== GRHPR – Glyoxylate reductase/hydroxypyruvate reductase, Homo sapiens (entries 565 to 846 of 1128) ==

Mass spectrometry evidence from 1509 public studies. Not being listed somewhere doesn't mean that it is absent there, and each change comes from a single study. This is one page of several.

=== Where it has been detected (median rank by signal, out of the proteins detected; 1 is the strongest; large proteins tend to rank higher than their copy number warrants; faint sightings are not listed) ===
- HBLAK cells  #830 of 2400 (1 study)
- HEK293T cells (Homo sapiens with Human immunodeficiency virus 2)  #480 of 810 (1 study)
- AC16 cells (Homo sapiens with Severe acute respiratory syndrome coronavirus 2)  #1100 of 4400 (1 study)
- neural stem cell spheroids  #870 of 2600 (1 study)
- LX-2 cells  #1500 of 7300 (2 studies, 1400 to 1500)
- HPAC cells  #830 of 2400 (3 studies, 710 to 1300)
- BJ-5ta cells  #1400 of 6400 (1 study)
- THP-1 cells  #1200 of 4600 (18 studies, middle half 910 to 1400)
- intestine  #790 of 2200 (1 study)
- BE(2)-C cells  #1300 of 5400 (2 studies, 1100 to 1400)
- glioblastoma stem cells  #920 of 2900 (2 studies, 590 to 1300)
- gingiva  #650 of 1400 (1 study)
- C-28/I2 cells  #1100 of 3800 (1 study)
- OCI-AML3 cells  #1100 of 4300 (3 studies, 830 to 1200)
- RCC4 cells  #1400 of 6300 (1 study)
- neurons  #1300 of 5800 (1 study)
- 2102Ep cells  #970 of 3200 (1 study)
- AC16 cells  #1400 of 6500 (2 studies)
- HEK293 cells  #1300 of 5700 (50 studies, middle half 880 to 1800)
- mature scar  #650 of 1400 (1 study)
- UM-UC-3 cells  #1100 of 4100 (2 studies, 940 to 1300)
- meninges  #920 of 2800 (2 studies, 410 to 1400)
- OMM2.5 cells  #1000 of 3400 (1 study)
- imBMEP-A cells  #1000 of 3500 (1 study)
- tumor interstitial fluid  #650 of 1400 (2 studies, 340 to 960)
- HSMM-C3 cells  #1100 of 4100 (1 study)
- THP-1 macrophages (Homo sapiens with Vaccinia virus)  #1500 of 7200 (1 study)
- monocyte-derived dendritic cells  #810 of 2100 (1 study)
- urothelial tumor cells  #1100 of 3700 (1 study)
- placenta barrier model  #1500 of 7000 (1 study)
- nasal epithelium ALI culture  #1200 of 4300 (1 study)
- luminal progenitor cells  #1400 of 5800 (1 study)
- PC-3 cells  #1300 of 5800 (10 studies, middle half 1200 to 1600)
- carotid artery  #820 of 2200 (1 study)
- blood platelets  #900 of 2600 (4 studies, 720 to 1100)
- sonicate fluid  #770 of 1900 (2 studies, 670 to 870)
- MKN cells  #840 of 2200 (1 study)
- KURAMOCHI cells  #1300 of 5100 (1 study)
- iPSC-derived cortical neurons  #1300 of 5500 (2 studies, 1100 to 1600)
- MRC-5 cells (Homo sapiens with Simian adenovirus Y25 with Severe acute respiratory syndrome coronavirus 2)  #1400 of 5900 (1 study)
- Expi293F cells  #1000 of 3400 (1 study)
- HL-60 cells  #1300 of 5400 (5 studies, 990 to 1800)
- esophagus  #1000 of 3400 (5 studies, 440 to 1500)
- pancreatic tumor  #1300 of 5100 (4 studies, 710 to 1400)
- trophectoderm stem cells  #980 of 3000 (1 study)
- nasal mucosa  #880 of 2400 (2 studies, 430 to 1300)
- astrocytes (Homo sapiens with Severe acute respiratory syndrome coronavirus 2)  #1300 of 5600 (1 study)
- MCF-7 cells  #1200 of 4600 (31 studies, middle half 930 to 1700)
- CuFi-5 cells  #1100 of 3700 (1 study)
- SK-N-SH cells (Homo sapiens with West Nile virus)  #1000 of 3200 (1 study)
- skin-derived mast cells  #1200 of 4100 (1 study)
- hTERT-BJ-5ta fibroblasts  #870 of 2300 (1 study)
- tumor-associated macrophages  #1200 of 4700 (2 studies, 840 to 1600)
- breast  #930 of 2600 (5 studies, 490 to 1300)
- urine  #860 of 2200 (5 studies, 440 to 1400)
- Hs 578T cells  #1400 of 5600 (2 studies, 980 to 1700)
- Hs 766T cells  #890 of 2400 (2 studies, 710 to 1100)
- astrocytes (Homo sapiens with Human immunodeficiency virus 1 with Severe acute respiratory syndrome coronavirus 2)  #1400 of 5600 (1 study)
- VM-Cub-1 cells  #890 of 2400 (1 study)
- A375R cells  #1400 of 5600 (1 study)
- RKO cells  #1400 of 5600 (8 studies, middle half 1200 to 1800)
- A2780 cells  #1400 of 6100 (4 studies, 440 to 1800)
- sural nerve  #560 of 920 (1 study)
- ACHN cells  #1100 of 3400 (1 study)
- Purkinje cells  #1100 of 3400 (1 study)
- cortical neurons  #860 of 2200 (1 study)
- metastatic pancreatic ductal adenocarcinoma tumor  #1500 of 7000 (1 study)
- HT-29 cells  #1600 of 7500 (5 studies, 890 to 3400)
- HGEK-16 gingival keratinocytes (Homo sapiens with Aggregatibacter aphrophilus)  #1100 of 3300 (1 study)
- nasal epithelium ALI culture (Homo sapiens with Severe acute respiratory syndrome coronavirus 2)  #1200 of 4300 (1 study)
- blood neutrophils  #1100 of 3500 (10 studies, middle half 940 to 1400)
- KMS-34 cells  #1300 of 4700 (1 study)
- follicular fluid  #580 of 980 (1 study)
- HEK293A cells  #1200 of 4400 (1 study)
- air-liquid interface bronchial epithelial cultures (Homo sapiens with Rhinovirus C)  #820 of 1900 (1 study)
- myospheres  #930 of 2500 (1 study)
- SCC61 cells  #1100 of 3300 (1 study)
- IMR-32 cells  #1100 of 3200 (1 study)
- 786-O cells  #760 of 1600 (3 studies, 130 to 1300)
- SUIT-2.028 cells  #780 of 1700 (1 study)
- breast lobules  #560 of 900 (1 study)
- KYSE-270 cells  #1700 of 8300 (1 study)
- Mast97 cells  #1800 of 8700 (1 study)
- JJN-3 cells  #1700 of 8400 (1 study)
- craniopharyngioma  #1100 of 3600 (1 study)
- SCC13 cells  #1300 of 4400 (1 study)
- HEK293T cells (Homo sapiens with Human immunodeficiency virus 1)  #570 of 890 (1 study)
- tumor pericytes  #1400 of 5600 (1 study)
- WM239A cells  #1600 of 7200 (1 study)
- iPS cells  #1200 of 3800 (4 studies, 960 to 1400)
- Burkitt lymphoma tumor  #1300 of 4900 (1 study)
- liver sinusoidal endothelial cells  #1600 of 6800 (1 study)
- DU145 cells  #1500 of 6200 (2 studies, 1200 to 1900)
- intrahepatic cholangiocarcinoma cell lines  #1000 of 2700 (1 study)
- CaOV3 cells  #1400 of 5000 (1 study)
- PL-21 cells  #1500 of 5700 (1 study)
- olfactory mucosa  #1100 of 3300 (1 study)
- HFE cells  #800 of 1700 (1 study)
- CD4+ T cells  #1400 of 5200 (4 studies, 920 to 2900)
- SaOS-2 cells  #1500 of 5400 (2 studies, 870 to 2000)
- SK-N-SH cells  #1100 of 3300 (1 study)
- ileum  #1200 of 3500 (1 study)
- lymph node perfusate  #770 of 1500 (1 study)
- prefrontal cortex  #810 of 1600 (3 studies, 250 to 1300)
- neutrophils  #1100 of 3100 (4 studies, 620 to 1200)
- bone marrow stromal stem cells  #1200 of 3700 (1 study)
- HPNE cells  #1400 of 4900 (1 study)
- HMC3 cells  #1800 of 8100 (2 studies, 1400 to 2200)
- CD8+ CAR-T cells  #1600 of 6400 (1 study)
- HGEK-16 gingival keratinocytes (Homo sapiens with Aggregatibacter actinomycetemcomitans)  #1200 of 3300 (1 study)
- MAST109 cells  #1900 of 8700 (1 study)
- UT-7 cells  #1600 of 5900 (1 study)
- bile duct  #1400 of 4600 (1 study)
- KCNR cells  #1900 of 8700 (1 study)
- MDA-MB-231 cells  #1400 of 4700 (35 studies, middle half 1000 to 1700)
- HGEK-16 gingival keratinocytes  #1100 of 3100 (1 study)
- MOLT-16 cells  #1200 of 3400 (1 study)
- NIH:OVCAR-3 cells  #1400 of 4900 (1 study)
- HGEK-16 gingival keratinocytes (Homo sapiens with Aggregatibacter aphrophilus with Aggregatibacter actinomycetemcomitans)  #1200 of 3300 (1 study)
- placental villi (Homo sapiens with Zika virus)  #1200 of 3200 (1 study)
- MUTZ-3 cells  #1300 of 4200 (1 study)
- A673 cells  #1600 of 5900 (2 studies, 1100 to 2100)
- NCI-H929 cells  #1900 of 8500 (1 study)
- HPB-ALL cells  #1200 of 3200 (1 study)
- gastric tumor tissue immune cells  #830 of 1600 (1 study)
- VL-17A cells  #1600 of 6100 (1 study)
- IGROV1 cells  #1500 of 5200 (1 study)
- HaCaT cells  #1300 of 3900 (7 studies, 840 to 3700)
- RD cells  #1800 of 7700 (2 studies, 1400 to 2200)
- astrocytes  #1300 of 4000 (3 studies, 810 to 1400)
- MEG-01 cells  #1800 of 7300 (2 studies, 1600 to 1900)
- ACH-3P cells  #1100 of 2600 (1 study)
- ABC-1 cells  #1200 of 3300 (1 study)
- podocytes  #1100 of 2700 (2 studies, 720 to 1400)
- SK-N-SH cells (Homo sapiens with Japanese encephalitis virus)  #1200 of 3200 (1 study)
- DAOY cells  #1600 of 5900 (2 studies, 1500 to 1700)
- lung alveoli  #870 of 1700 (1 study)
- duodenum  #770 of 1300 (2 studies, 770 to 780)
- H292 cells  #880 of 1700 (1 study)
- HFFF2 cells  #1700 of 6700 (1 study)
- TEX cells  #1800 of 6800 (1 study)
- hematopoietic stem cells  #1300 of 3500 (1 study)
- saliva  #680 of 1000 (2 studies, 570 to 790)
- N/TERT-1 keratinocytes  #1800 of 6900 (1 study)
- T cells  #1300 of 3700 (7 studies, 680 to 1600)
- diffuse intrinsic pontine glioma cells  #1100 of 2600 (1 study)
- CCRF-CEM cells  #1300 of 3600 (1 study)
- MRC-5 cells  #1300 of 3500 (3 studies, 760 to 1800)
- spleen  #1200 of 3200 (1 study)
- gastric tumor tissue  #840 of 1500 (1 study)
- vertebra  #1600 of 5700 (1 study)
- epidermis  #1100 of 2400 (2 studies, 1000 to 1200)
- U1 cells (Homo sapiens with Human immunodeficiency virus 1)  #1800 of 6400 (1 study)
- SUIT-2 cells  #1000 of 2300 (2 studies, 1000 to 1100)
- glioblastoma primary cells  #1200 of 3200 (1 study)
- SNU-475 cells  #700 of 1000 (1 study)
- temporal cortex  #1500 of 4800 (2 studies, 1400 to 1700)
- triple-negative breast cancer cells  #1100 of 2300 (1 study)
- HPDE cells  #1100 of 2500 (1 study)
- aortic smooth muscle cells  #1600 of 5300 (1 study)
- H226 cells  #1300 of 3100 (1 study)
- HSB-2 cells  #1300 of 3300 (1 study)
- differentiated SH-SY5Y cells  #820 of 1300 (1 study)
- HPAF-II cells  #1200 of 2700 (3 studies, 790 to 1200)
- tumor  #1800 of 6200 (1 study)
- activated CD4+ T cells  #1300 of 3400 (1 study)
- SF188 cells  #1200 of 2800 (1 study)
- ECRF24 cells  #1300 of 3300 (1 study)
- uterine fluid  #1100 of 2400 (1 study)
- PNT1A cells  #1600 of 5300 (1 study)
- MNT-1 cells  #1700 of 5800 (2 studies)
- JSQ-3 cells  #1300 of 3300 (1 study)
- cortical plate  #1100 of 2600 (1 study)
- endometrial stromal cells  #800 of 1300 (1 study)
- MDA-MB-231-LM2 cells  #1700 of 5600 (1 study)
- WM-266-4 cells  #1100 of 2500 (1 study)
- SEM cells  #2000 of 8100 (1 study)
- P12-ICHIKAWA cells  #1300 of 3300 (1 study)
- LPS141 cells  #1900 of 6600 (1 study)
- umbilical cord blood  #1100 of 2200 (1 study)
- CD8+ T cell clones  #1200 of 2800 (1 study)
- AsPC-1 cells  #1400 of 4000 (3 studies, 1200 to 1700)
- OKF6/TERT1 cells  #1500 of 4100 (1 study)
- NCI-H1650 cells  #1300 of 3300 (1 study)
- NB4 cells  #1600 of 4900 (2 studies, 1200 to 2000)
- gastric tumor stroma  #910 of 1500 (1 study)
- PEER cells  #1300 of 3400 (1 study)
- HLE-B3 cells  #1600 of 4600 (1 study)
- U937 cells  #1700 of 5400 (6 studies, 700 to 2200)
- LUHMES cells  #1600 of 4700 (2 studies, 1400 to 1800)
- UMRC-2 cells  #1100 of 2400 (1 study)
- D283 Med cells  #2300 of 9600 (1 study)
- oral squamous cell carcinoma  #1600 of 4600 (1 study)
- SK-N-BE(2) cells (Homo sapiens with Human alphaherpesvirus 3)  #1800 of 5600 (1 study)
- bronchoalveolar lavage fluid  #1300 of 3200 (2 studies, 940 to 1700)
- NCM460 cells  #870 of 1300 (1 study)
- LM2 cells  #2000 of 7400 (1 study)
- lung airway cells  #910 of 1500 (1 study)
- B cells  #1300 of 2900 (3 studies, 730 to 1700)
- honeycomb cyst airway  #1400 of 3500 (1 study)
- SK-MEL-239 cells  #1600 of 4700 (1 study)
- CD8+ T cells  #1200 of 2600 (3 studies, 880 to 1800)
- surgical drain fluid  #980 of 1700 (1 study)
- HAP1 cells  #2000 of 7100 (11 studies, middle half 1300 to 2500)
- Capan-2 cells  #1200 of 2400 (3 studies, 1100 to 1300)
- intermediate monocytes  #1600 of 4100 (1 study)
- exocrine pancreas parenchyma  #1200 of 2500 (1 study)
- pancreatic tumor epithelium  #1400 of 3200 (1 study)
- iPSC-derived cardiomyocyte differentiation culture  #1600 of 4400 (1 study)
- fibroblasts (Homo sapiens with human cytomegalovirus)  #2000 of 6600 (1 study)
- mammary epithelial and breast cancer cell lines  #1600 of 4300 (1 study)
- nasal secretions  #930 of 1400 (1 study)
- Caki-2 cells  #1400 of 3300 (1 study)
- ReN-derived astrocytes  #1200 of 2300 (1 study)
- skull bone marrow  #1700 of 4300 (1 study)
- sputum  #1200 of 2200 (2 studies, 930 to 1500)
- ascending colon  #1200 of 2300 (1 study)
- RERF-LC-KJ cells  #1500 of 3300 (1 study)
- drain fluid  #1000 of 1500 (1 study)
- small airway  #1300 of 2600 (1 study)
- pelvis  #1900 of 5400 (1 study)
- gingival crevicular fluid (Homo sapiens with microbial community)  #1300 of 2500 (1 study)
- adipose-derived stem cells  #1400 of 3100 (1 study)
- 1BR3-hTERT cells  #2200 of 7400 (1 study)
- MCF7-TR cells  #1500 of 3100 (1 study)
- urinary bladder  #1000 of 1600 (1 study)
- RH36 cells  #1700 of 4300 (1 study)
- HFFF2 cells (Homo sapiens with Human betaherpesvirus 5)  #2200 of 6800 (1 study)
- RMG-1 cells  #1300 of 2500 (1 study)
- fibroblastic foci  #1400 of 2700 (1 study)
- KARPAS-45 cells  #1500 of 3400 (1 study)
- CFPAC-1 cells  #1200 of 2200 (2 studies, 1100 to 1400)
- LP-1 cells  #2400 of 8100 (1 study)
- RT-112 cells  #1400 of 2600 (2 studies, 1200 to 1500)
- OE33 cells  #1800 of 4600 (2 studies, 1100 to 2500)
- T-REx-293 cells  #2300 of 7100 (2 studies, 1900 to 2600)
- thymus  #1500 of 3100 (1 study)
- NALM-6 cells  #2400 of 8100 (1 study)
- pancreatic β-like cell spheroids  #1300 of 2400 (1 study)
- oral squamous cell carcinoma tissue  #1100 of 1700 (1 study)
- T-ALL cells  #2400 of 7500 (1 study)
- cervical squamous cell carcinoma cells  #2200 of 6300 (1 study)
- RPMI-8226 cells  #1900 of 4900 (3 studies, 1000 to 2000)
- 451Lu cells  #1700 of 4000 (1 study)
- LN-18 cells  #1300 of 2300 (1 study)
- melanoma tumor  #1400 of 2700 (1 study)
- SET-2 cells  #2200 of 5900 (1 study)
- macrophages  #1700 of 3600 (2 studies, 1100 to 2300)
- NBL-S cells  #1800 of 3900 (1 study)
- Calu-3 cells (Homo sapiens with Severe acute respiratory syndrome coronavirus 2)  #2400 of 7400 (4 studies, 1700 to 2700)
- 1411H cells  #1300 of 2100 (1 study)
- neuroblastoma cells  #1800 of 3800 (1 study)
- skull  #1900 of 4200 (2 studies, 1400 to 2300)
- pluripotent stem cells  #2200 of 5600 (1 study)
- EA.hy926 cells  #2600 of 7900 (2 studies, 2200 to 2900)
- naive pluripotent stem cells  #1900 of 4300 (1 study)
- Calu-3 cells  #2500 of 7400 (2 studies, 2400 to 2600)
- MDA-MB-435 cells  #1300 of 2000 (1 study)
- pelvis bone marrow  #2200 of 5500 (1 study)
- osteoblasts  #2500 of 7100 (1 study)
- epithelium overlying fibroblastic foci  #1500 of 2500 (1 study)
- pleura  #2200 of 5500 (1 study)
- pancreatic tumor stroma  #1300 of 1900 (1 study)
- SQ20B cells  #1700 of 3200 (1 study)
- MOLT-4 cells  #2300 of 5600 (2 studies, 2000 to 2500)
- KBM-7 cells  #2600 of 7500 (1 study)
- TIG-3 cells  #2500 of 6700 (1 study)
- 3D bone model  #1800 of 3300 (1 study)
- ES-2 cells  #2100 of 4800 (1 study)
- Flp-In 293 cells  #2700 of 7700 (1 study)
- SW1710 cells  #1600 of 2500 (1 study)
- trophectoderm-like cells  #2900 of 8600 (1 study)
- HFE145 cells  #1500 of 2400 (1 study)
- SiHa cells (Homo sapiens with Human papillomavirus type 16)  #2000 of 3900 (1 study)
- HEK293 Flp-In cells  #3000 of 8400 (1 study)
- urothelial cells  #2800 of 7500 (1 study)
- HFFF-TERT fibroblasts  #2700 of 6900 (2 studies, 2600 to 2800)
- fibroblasts (Homo sapiens with Murine respirovirus)  #2800 of 7300 (1 study)
- SeAx cells  #2000 of 3500 (1 study)
- urothelial cells (Homo sapiens with BK polyomavirus)  #2900 of 7500 (1 study)
- PC-3 and PC-3M cells  #1700 of 2600 (1 study)
- HFFF-TERT fibroblasts (Homo sapiens with Vaccinia virus)  #2800 of 6900 (2 studies, 2600 to 2900)